## HVO_1198, UspA domain protein, Haloferax volcanii

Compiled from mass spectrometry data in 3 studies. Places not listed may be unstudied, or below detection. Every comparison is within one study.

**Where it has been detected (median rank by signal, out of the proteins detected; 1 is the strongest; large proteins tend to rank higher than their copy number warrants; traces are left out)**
• cultured cells; #500 of 2100 (2 studies, 410 to 590)

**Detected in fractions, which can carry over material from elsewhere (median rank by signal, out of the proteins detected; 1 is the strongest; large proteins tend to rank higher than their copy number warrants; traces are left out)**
• cultured cells, soluble fraction; #120 of 2200 (1 study)
• cultured cells, membranes; #290 of 2200 (1 study)